Synd (Syndapin, isoform C) in Drosophila melanogaster

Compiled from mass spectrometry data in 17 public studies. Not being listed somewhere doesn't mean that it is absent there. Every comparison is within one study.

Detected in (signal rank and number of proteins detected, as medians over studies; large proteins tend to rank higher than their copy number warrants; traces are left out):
• head	#680 of 5300 (3 studies, 570 to 1100)
• prepupa	#960 of 6900 (1 study)
• larva	#960 of 5100 (2 studies, 340 to 1600)
• testis	#1200 of 5700 (1 study)
• whole body	#1100 of 3100 (3 studies, 1100 to 2300)
• midgut	#1100 of 2400 (1 study)
• S2 cells	#920 of 1400 (1 study)
• female reproductive tract	#1000 of 1700 (1 study)
• S2 cells (Drosophila melanogaster with Cricket paralysis virus)	#940 of 1400 (1 study)
• embryo	#1100 of 1600 (1 study)
• S2R+ cells	#1900 of 4200 (1 study)

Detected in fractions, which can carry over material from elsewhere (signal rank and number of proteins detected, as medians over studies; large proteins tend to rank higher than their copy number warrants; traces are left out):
• L2-4 cells, soluble nuclear extract	#740 of 3800 (1 study)
• L2-4 cells, chromatin	#750 of 3400 (1 study)

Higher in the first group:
• indirect flight muscles of adult Drosophila melanogaster; salm knockdown vs wild type: 1.5x (n=2)

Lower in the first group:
• dissected guts of adult female Drosophila melanogaster; P. entomophila infection (16 h) vs uninfected: 1.7x (n=5)

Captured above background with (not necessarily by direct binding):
• streptavidin pull-downs of biotinylated proteins from flies with pan-neuronal expression of TurboID-Rab2; active TurboID-Rab2 Q65L vs inactive TurboID-Rab2 S20N: 2.2x (n=4)